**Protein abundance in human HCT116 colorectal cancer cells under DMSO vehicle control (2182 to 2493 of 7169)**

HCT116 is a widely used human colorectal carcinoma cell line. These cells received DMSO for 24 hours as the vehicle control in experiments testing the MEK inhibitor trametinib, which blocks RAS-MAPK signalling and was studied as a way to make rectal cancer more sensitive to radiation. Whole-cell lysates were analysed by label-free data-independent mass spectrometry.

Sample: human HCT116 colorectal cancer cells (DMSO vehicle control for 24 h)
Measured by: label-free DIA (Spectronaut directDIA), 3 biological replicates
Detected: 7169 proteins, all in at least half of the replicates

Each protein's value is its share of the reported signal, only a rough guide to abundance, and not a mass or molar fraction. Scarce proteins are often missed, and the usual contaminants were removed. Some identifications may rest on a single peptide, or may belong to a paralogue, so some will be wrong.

ATP6V1C1 (V-type proton ATPase subunit C 1): 68 ppm; DNMBP (Dynamin-binding protein): 68 ppm; SDCBP (Syntenin-1): 68 ppm; NOL10 (Nucleolar protein 10): 68 ppm; FOXRED1 (FAD-dependent oxidoreductase domain-containing protein 1): 68 ppm; LGALS3 (Galectin-3): 68 ppm; SART1 (U4/U6.U5 tri-snRNP-associated protein 1): 67 ppm; HMGN1 (Non-histone chromosomal protein HMG-14): 67 ppm; LARP4 (La-related protein 4): 67 ppm; ITPR3 (Inositol 1,4,5-trisphosphate-gated calcium channel ITPR3): 67 ppm; COMMD4 (COMM domain-containing protein 4): 67 ppm; MANF (Mesencephalic astrocyte-derived neurotrophic factor): 67 ppm; GAK (Cyclin-G-associated kinase): 67 ppm.
PPP6C (Serine/threonine-protein phosphatase 6 catalytic subunit): 67 ppm; RAP2B (Ras-related protein Rap-2b): 67 ppm; UBXN4 (UBX domain-containing protein 4): 67 ppm; SRPRA (Signal recognition particle receptor subunit alpha): 67 ppm; AK1 (Adenylate kinase isoenzyme 1): 67 ppm; HIBCH (3-hydroxyisobutyryl-CoA hydrolase, mitochondrial): 67 ppm; CHRAC1 (Chromatin accessibility complex protein 1): 67 ppm; QKI (KH domain-containing RNA-binding protein QKI): 67 ppm; TBC1D15 (TBC1 domain family member 15): 67 ppm; TMPRSS9 (Transmembrane protease serine 9): 67 ppm; RPF2 (Ribosome production factor 2 homolog): 67 ppm; GPC1 (Glypican-1): 67 ppm; MCCC2 (Methylcrotonoyl-CoA carboxylase beta chain, mitochondrial): 67 ppm.
NTHL1 (Endonuclease III-like protein 1): 67 ppm; CTSD (Cathepsin D): 67 ppm; NEMF (Ribosome quality control complex subunit NEMF): 67 ppm; SMARCA4 (SWI/SNF-related matrix-associated actin-dependent regulator of chromatin subfamily A member 4): 66 ppm; HADH (Hydroxyacyl-coenzyme A dehydrogenase, mitochondrial): 66 ppm; NFU1 (NFU1 iron-sulfur cluster scaffold homolog, mitochondrial): 66 ppm; DDI2 (Protein DDI1 homolog 2): 66 ppm; VAV2 (Guanine nucleotide exchange factor VAV2): 66 ppm; TRAPPC3 (Trafficking protein particle complex subunit 3): 66 ppm; AKT3 (RAC-gamma serine/threonine-protein kinase): 66 ppm; FAM120A (Constitutive coactivator of PPAR-gamma-like protein 1): 66 ppm; CPSF2 (Cleavage and polyadenylation specificity factor subunit 2): 66 ppm; RBM26 (RNA-binding protein 26): 66 ppm.
KIF2A (Kinesin-like protein KIF2A): 66 ppm; NT5C2 (Cytosolic purine 5'-nucleotidase): 66 ppm; PELP1 (Proline-, glutamic acid- and leucine-rich protein 1): 66 ppm; PTGFRN (Prostaglandin F2 receptor negative regulator): 66 ppm; MTIF2 (Translation initiation factor IF-2, mitochondrial): 66 ppm; ELP3 (Elongator complex protein 3): 66 ppm; UBE2S (Ubiquitin-conjugating enzyme E2 S): 66 ppm; PRORP (Mitochondrial ribonuclease P catalytic subunit): 66 ppm; PHLDA2 (Pleckstrin homology-like domain family A member 2): 66 ppm; DIMT1 (Dimethyladenosine transferase): 66 ppm; GPRC5A (Retinoic acid-induced protein 3): 66 ppm; THUMPD3 (tRNA (guanine(6)-N(2))-methyltransferase THUMP3): 66 ppm; MRPS10 (Small ribosomal subunit protein uS10m): 66 ppm.
NOA1 (Nitric oxide-associated protein 1): 65 ppm; UBE2L3 (Ubiquitin-conjugating enzyme E2 L3): 65 ppm; COG4 (Conserved oligomeric Golgi complex subunit 4): 65 ppm; SDSL (Serine dehydratase-like): 65 ppm; PPIF (Peptidyl-prolyl cis-trans isomerase F, mitochondrial): 65 ppm; POP1 (Ribonucleases P/MRP protein subunit POP1): 65 ppm; SPCS1 (Signal peptidase complex subunit 1): 65 ppm; IRF2BP1 (Interferon regulatory factor 2-binding protein 1): 65 ppm; NCK1 (SH2/SH3 adapter protein NCK1): 65 ppm; OCLN (Occludin): 65 ppm; GALM (Galactose mutarotase): 65 ppm; MUL1 (Mitochondrial ubiquitin ligase activator of NFKB 1): 65 ppm; CDKN2AIP (CDKN2A-interacting protein): 65 ppm.
PPIL4 (Peptidyl-prolyl cis-trans isomerase-like 4): 65 ppm; CTSA (Lysosomal protective protein): 65 ppm; MGST3 (Glutathione S-transferase 3, mitochondrial): 65 ppm; AGL (Glycogen debranching enzyme): 65 ppm; SPG21 (Maspardin): 65 ppm; TRMT10C (tRNA methyltransferase 10 homolog C): 65 ppm; SUPV3L1 (ATP-dependent RNA helicase SUPV3L1, mitochondrial): 65 ppm; XPO4 (Exportin-4): 65 ppm; NDUFS5 (NADH dehydrogenase [ubiquinone] iron-sulfur protein 5): 65 ppm; SLC25A12 (Electrogenic aspartate/glutamate antiporter SLC25A12, mitochondrial): 64 ppm; PLXNB2 (Plexin-B2): 64 ppm; BTAF1 (TATA-binding protein-associated factor 172): 64 ppm; ABHD11 (sn-1-specific diacylglycerol lipase ABHD11): 64 ppm.
SRPK1 (SRSF protein kinase 1): 64 ppm; SMIM20 (Small integral membrane protein 20): 64 ppm; GIT1 (ARF GTPase-activating protein GIT1): 64 ppm; RAC2 (Ras-related C3 botulinum toxin substrate 2): 64 ppm; ILVBL (2-hydroxyacyl-CoA lyase 2): 64 ppm; HMGB3 (High mobility group protein B3): 64 ppm; FIS1 (Mitochondrial fission 1 protein): 64 ppm; ARHGEF16 (Rho guanine nucleotide exchange factor 16): 64 ppm; WARS2 (Tryptophan--tRNA ligase, mitochondrial): 64 ppm; TBCC (Tubulin-specific chaperone C): 64 ppm; MLH3 (DNA mismatch repair protein Mlh3): 64 ppm; SCAMP3 (Secretory carrier-associated membrane protein 3): 64 ppm; FBXW11 (F-box/WD repeat-containing protein 11): 64 ppm.
ALG5 (Dolichyl-phosphate beta-glucosyltransferase): 64 ppm; POGLUT3 (Protein O-glucosyltransferase 3): 64 ppm; CD47 (Leukocyte surface antigen CD47): 63 ppm; PWP2 (Periodic tryptophan protein 2 homolog): 63 ppm; CHCHD3 (MICOS complex subunit MIC19): 63 ppm; LRRFIP1 (Leucine-rich repeat flightless-interacting protein 1): 63 ppm; SRBD1 (S1 RNA-binding domain-containing protein 1): 63 ppm; RPS6KA1 (Ribosomal protein S6 kinase alpha-1): 63 ppm; DDX20 (Probable ATP-dependent RNA helicase DDX20): 63 ppm; PDLIM7 (PDZ and LIM domain protein 7): 63 ppm; EPS15L1 (Epidermal growth factor receptor substrate 15-like 1): 63 ppm; MAN2C1 (Alpha-mannosidase 2C1): 63 ppm; UCKL1 (Uridine-cytidine kinase-like 1): 63 ppm.
FAM135A (Protein FAM135A): 63 ppm; TMEM165 (Putative divalent cation/proton antiporter TMEM165): 63 ppm; HEATR3 (HEAT repeat-containing protein 3): 63 ppm; DBNL (Drebrin-like protein): 63 ppm; ABRAXAS2 (BRISC complex subunit Abraxas 2): 63 ppm; MRPL55 (Large ribosomal subunit protein mL55): 63 ppm; NMD3 (60S ribosomal export protein NMD3): 63 ppm; TATDN1 (Deoxyribonuclease TATDN1): 63 ppm; NOL8 (Nucleolar protein 8): 63 ppm; SNX27 (Sorting nexin-27): 63 ppm; PABPN1 (Polyadenylate-binding protein 2): 63 ppm; TDRD15 (Tudor domain-containing protein 15): 63 ppm; PARN (Poly(A)-specific ribonuclease PARN): 63 ppm.
RNF40 (E3 ubiquitin-protein ligase BRE1B): 63 ppm; FNBP1L (Formin-binding protein 1-like): 63 ppm; LIN7C (Protein lin-7 homolog C): 63 ppm; TMEM258 (Dolichyl-diphosphooligosaccharide--protein glycosyltransferase subunit TMEM258): 63 ppm; POLD1 (DNA polymerase delta catalytic subunit): 63 ppm; NUCB2 (Nucleobindin-2): 63 ppm; SMARCD2 (SWI/SNF-related matrix-associated actin-dependent regulator of chromatin subfamily D member 2): 63 ppm; RAB25 (Ras-related protein Rab-25): 63 ppm; BAX (Apoptosis regulator BAX): 63 ppm; PRRC2C (Protein PRRC2C): 63 ppm; PDHX (Pyruvate dehydrogenase protein X component, mitochondrial): 62 ppm; LAS1L (Ribosomal biogenesis protein LAS1L): 62 ppm; EIF2B1 (Translation initiation factor eIF2B subunit alpha): 62 ppm.
TXNL4A (Thioredoxin-like protein 4A): 62 ppm; NECTIN2 (Nectin-2): 62 ppm; RNMT (mRNA cap guanine-N(7) methyltransferase): 62 ppm; COIL (Coilin): 62 ppm; UBE2E2 (Ubiquitin-conjugating enzyme E2 E2): 62 ppm; THOC5 (THO complex subunit 5): 62 ppm; UBE3A (Ubiquitin-protein ligase E3A): 62 ppm; MRPS18A (Large ribosomal subunit protein mL66): 62 ppm; NDUFAF4 (NADH dehydrogenase [ubiquinone] 1 alpha subcomplex assembly factor 4): 62 ppm; PAPOLA (Poly(A) polymerase alpha): 62 ppm; HERC4 (Probable E3 ubiquitin-protein ligase HERC4): 62 ppm; SUMF2 (Inactive C-alpha-formylglycine-generating enzyme 2): 62 ppm; RALA (Ras-related protein Ral-A): 62 ppm.
UBFD1 (Ubiquitin domain-containing protein UBFD1): 61 ppm; ERGIC3 (Endoplasmic reticulum-Golgi intermediate compartment protein 3): 61 ppm; ZER1 (Protein zer-1 homolog): 61 ppm; NRBP1 (Nuclear receptor-binding protein): 61 ppm; ARMC1 (Armadillo repeat-containing protein 1): 61 ppm; UBE2H (Ubiquitin-conjugating enzyme E2 H): 61 ppm; ZRANB2 (Zinc finger Ran-binding domain-containing protein 2): 61 ppm; M6PR (Cation-dependent mannose-6-phosphate receptor): 61 ppm; CBFB (Core-binding factor subunit beta): 61 ppm; MFN2 (Mitofusin-2): 61 ppm; ASMTL (Probable bifunctional dTTP/UTP pyrophosphatase/methyltransferase protein): 61 ppm; HMOX2 (Heme oxygenase 2): 61 ppm; MRPL9 (Large ribosomal subunit protein bL9m): 61 ppm.
CYBA (Cytochrome b-245 light chain): 61 ppm; RRS1 (Ribosome biogenesis regulatory protein homolog): 61 ppm; SCAMP1 (Secretory carrier-associated membrane protein 1): 61 ppm; L2HGDH (L-2-hydroxyglutarate dehydrogenase, mitochondrial): 61 ppm; ITCH (E3 ubiquitin-protein ligase Itchy homolog): 61 ppm; AK3 (GTP:AMP phosphotransferase AK3, mitochondrial): 61 ppm; SLIRP (SRA stem-loop-interacting RNA-binding protein, mitochondrial): 61 ppm; LAMP2 (Lysosome-associated membrane glycoprotein 2): 61 ppm; MED14 (Mediator of RNA polymerase II transcription subunit 14): 61 ppm; SUN1 (SUN domain-containing protein 1): 61 ppm; PRKAR2B (cAMP-dependent protein kinase type II-beta regulatory subunit): 61 ppm; ERBIN (Erbin): 61 ppm; PPWD1 (Peptidylprolyl isomerase domain and WD repeat-containing protein 1): 61 ppm.
STAU1 (Double-stranded RNA-binding protein Staufen homolog 1): 61 ppm; CHMP1A (Charged multivesicular body protein 1a): 61 ppm; DNAJC2 (DnaJ homolog subfamily C member 2): 61 ppm; TOM1 (Target of Myb1 membrane trafficking protein): 61 ppm; KIAA2013 (Uncharacterized protein KIAA2013): 61 ppm; MTX3 (Metaxin-3): 61 ppm; A0A0B4J2A0 (FGGY_N domain-containing protein): 61 ppm; UNG (Uracil-DNA glycosylase): 61 ppm; SMC3 (Structural maintenance of chromosomes protein 3): 60 ppm; PPM1B (Protein phosphatase 1B): 60 ppm; TRIP10 (Cdc42-interacting protein 4): 60 ppm; NME2P1 (Putative nucleoside diphosphate kinase): 60 ppm; SDAD1 (Protein SDA1 homolog): 60 ppm.
DFFB (DNA fragmentation factor subunit beta): 60 ppm; WDR26 (WD repeat-containing protein 26): 60 ppm; BNIP1 (Vesicle transport protein SEC20): 60 ppm; LNPEP (Leucyl-cystinyl aminopeptidase): 60 ppm; CMPK1 (UMP-CMP kinase): 60 ppm; ALG2 (Alpha-1,3/1,6-mannosyltransferase ALG2): 60 ppm; NT5DC3 (5'-nucleotidase domain-containing protein 3): 60 ppm; DRAP1 (Dr1-associated corepressor): 60 ppm; GNS (N-acetylglucosamine-6-sulfatase): 60 ppm; USP19 (Ubiquitin carboxyl-terminal hydrolase 19): 60 ppm; TPP2 (Tripeptidyl-peptidase 2): 60 ppm; HK2 (Hexokinase-2): 60 ppm; LEMD3 (Inner nuclear membrane protein Man1): 60 ppm.
RBM10 (RNA-binding protein 10): 60 ppm; CERS2 (Ceramide synthase 2): 60 ppm; RIOX2 (Ribosomal oxygenase 2): 60 ppm; CSTF1 (Cleavage stimulation factor subunit 1): 60 ppm; MYO1B (Unconventional myosin-Ib): 60 ppm; GPD1L (Glycerol-3-phosphate dehydrogenase 1-like protein): 60 ppm; SYMPK (Symplekin): 60 ppm; JARID2 (Protein Jumonji): 60 ppm; DBT (Lipoamide acyltransferase component of branched-chain alpha-keto acid dehydrogenase complex, mitochondrial): 59 ppm; NOP14 (Nucleolar protein 14): 59 ppm; TRMT112 (Multifunctional methyltransferase subunit TRM112-like protein): 59 ppm; HELLS (Lymphoid-specific helicase): 59 ppm; ATP1B1 (Sodium/potassium-transporting ATPase subunit beta-1): 59 ppm.
TOP2B (DNA topoisomerase 2-beta): 59 ppm; RGS10 (Regulator of G-protein signaling 10): 59 ppm; SULT1A1 (Sulfotransferase 1A1): 59 ppm; ADPRS (ADP-ribosylhydrolase ARH3): 59 ppm; MAGOH (Protein mago nashi homolog): 59 ppm; SNX5 (Sorting nexin-5): 59 ppm; TERF2 (Telomeric repeat-binding factor 2): 59 ppm; SRC (Proto-oncogene tyrosine-protein kinase Src): 59 ppm; MT-ND1 (NADH-ubiquinone oxidoreductase chain 1): 59 ppm; NUBP1 (Cytosolic Fe-S cluster assembly factor NUBP1): 59 ppm; SEC24D (Protein transport protein Sec24D): 59 ppm; SNW1 (SNW domain-containing protein 1): 59 ppm; ARHGAP17 (Rho GTPase-activating protein 17): 59 ppm.
TAPBP (Tapasin): 59 ppm; GOSR1 (Golgi SNAP receptor complex member 1): 59 ppm; DDX52 (Probable ATP-dependent RNA helicase DDX52): 59 ppm; PYM1 (Partner of Y14 and mago): 59 ppm; CNOT9 (CCR4-NOT transcription complex subunit 9): 59 ppm; PDCL (Phosducin-like protein): 59 ppm; TOX4 (TOX high mobility group box family member 4): 59 ppm; PI4K2A (Phosphatidylinositol 4-kinase type 2-alpha): 59 ppm; PXDN (Peroxidasin homolog): 59 ppm; DNPH1 (5-hydroxymethyl-dUMP N-hydrolase): 59 ppm; INTS1 (Integrator complex subunit 1): 58 ppm; TTC19 (Tetratricopeptide repeat protein 19, mitochondrial): 58 ppm; PCCB (Propionyl-CoA carboxylase beta chain, mitochondrial): 58 ppm.
PRPF3 (U4/U6 small nuclear ribonucleoprotein Prp3): 58 ppm; CTNNBL1 (Beta-catenin-like protein 1): 58 ppm; IFT27 (Intraflagellar transport protein 27 homolog): 58 ppm; PALS2 (Protein PALS2): 58 ppm; NT5DC2 (5'-nucleotidase domain-containing protein 2): 58 ppm; CTH (Cystathionine gamma-lyase): 58 ppm; DHX38 (Pre-mRNA-splicing factor ATP-dependent RNA helicase PRP16): 58 ppm; SYNE2 (Nesprin-2): 58 ppm; TSG101 (Tumor susceptibility gene 101 protein): 58 ppm; NCAPD2 (Condensin complex subunit 1): 58 ppm; SDHD (Succinate dehydrogenase [ubiquinone] cytochrome b small subunit, mitochondrial): 58 ppm; ANAPC1 (Anaphase-promoting complex subunit 1): 58 ppm; PDLIM5 (PDZ and LIM domain protein 5): 58 ppm.
ERI1 (3'-5' exoribonuclease 1): 58 ppm; MRPS31 (Small ribosomal subunit protein mS31): 58 ppm; USP47 (Ubiquitin carboxyl-terminal hydrolase 47): 58 ppm; IDH3G (Isocitrate dehydrogenase [NAD] subunit gamma, mitochondrial): 58 ppm; CNOT10 (CCR4-NOT transcription complex subunit 10): 58 ppm; CCDC137 (Coiled-coil domain-containing protein 137): 58 ppm; UCHL3 (Ubiquitin carboxyl-terminal hydrolase isozyme L3): 58 ppm; MAP2K3 (Dual specificity mitogen-activated protein kinase kinase 3): 58 ppm; TMED5 (Transmembrane emp24 domain-containing protein 5): 58 ppm; NTMT1 (N-terminal Xaa-Pro-Lys N-methyltransferase 1): 58 ppm; SPINT2 (Kunitz-type protease inhibitor 2): 58 ppm; C1D (Nuclear nucleic acid-binding protein C1D): 58 ppm; RALB (Ras-related protein Ral-B): 58 ppm.
NUP58 (Nucleoporin p58/p45): 58 ppm; NUDCD2 (NudC domain-containing protein 2): 58 ppm; SH3GLB2 (Endophilin-B2): 58 ppm; SETD3 (Actin-histidine N-methyltransferase): 58 ppm; ARHGEF28 (Rho guanine nucleotide exchange factor 28): 58 ppm; PRP4K (Serine/threonine-protein kinase PRP4 homolog): 58 ppm; RNF126 (E3 ubiquitin-protein ligase RNF126): 58 ppm; CALD1 (Caldesmon): 58 ppm; ADAM10 (Disintegrin and metalloproteinase domain-containing protein 10): 58 ppm; GTF2A2 (Transcription initiation factor IIA subunit 2): 58 ppm; DDX11 (ATP-dependent DNA helicase DDX11): 58 ppm; FGFR1 (Fibroblast growth factor receptor 1): 57 ppm; TMED4 (Transmembrane emp24 domain-containing protein 4): 57 ppm.
LRRC8E (Volume-regulated anion channel subunit LRRC8E): 57 ppm; GTPBP1 (GTP-binding protein 1): 57 ppm; ECI2 (Enoyl-CoA delta isomerase 2): 57 ppm; RABL6 (Rab-like protein 6): 57 ppm; ELP2 (Elongator complex protein 2): 57 ppm; LRRC40 (Leucine-rich repeat-containing protein 40): 57 ppm; STX6 (Syntaxin-6): 57 ppm; BCL2L1 (Bcl-2-like protein 1): 57 ppm; SEL1L (Protein sel-1 homolog 1): 57 ppm; KLC1 (Kinesin light chain 1): 57 ppm; RECQL (ATP-dependent DNA helicase Q1): 57 ppm; CRTAP (Cartilage-associated protein): 57 ppm; GALNT7 (N-acetylgalactosaminyltransferase 7): 57 ppm.
PTPN2 (Tyrosine-protein phosphatase non-receptor type 2): 57 ppm; KIF4A (Chromosome-associated kinesin KIF4A): 57 ppm; ATP6AP1 (V-type proton ATPase subunit S1): 57 ppm; RBM34 (RNA-binding protein 34): 57 ppm; SCYL2 (SCY1-like protein 2): 57 ppm; THOC6 (THO complex subunit 6): 57 ppm; DAG1 (Dystroglycan 1): 57 ppm; ATF7IP (Activating transcription factor 7-interacting protein 1): 57 ppm; CLTA (Clathrin light chain A): 57 ppm; NMRAL1 (NmrA-like family domain-containing protein 1): 57 ppm; ATP6V1D (V-type proton ATPase subunit D): 57 ppm; AK6 (Adenylate kinase isoenzyme 6): 57 ppm; AHCTF1 (Protein ELYS): 57 ppm.
SRSF5 (Serine/arginine-rich splicing factor 5): 57 ppm; TP53RK (EKC/KEOPS complex subunit TP53RK): 57 ppm; ASCC3 (Activating signal cointegrator 1 complex subunit 3): 57 ppm; PIK3R4 (Phosphoinositide 3-kinase regulatory subunit 4): 57 ppm; DPYSL3 (Dihydropyrimidinase-related protein 3): 57 ppm; TELO2 (Telomere length regulation protein TEL2 homolog): 57 ppm; SNTB2 (Beta-2-syntrophin): 57 ppm; FANCI (Fanconi anemia group I protein): 56 ppm; XPNPEP3 (Xaa-Pro aminopeptidase 3): 56 ppm; YTHDC1 (YTH domain-containing protein 1): 56 ppm; RAE1 (mRNA export factor RAE1): 56 ppm; DDAH1 (N(G),N(G)-dimethylarginine dimethylaminohydrolase 1): 56 ppm; GCDH (Glutaryl-CoA dehydrogenase, mitochondrial): 56 ppm.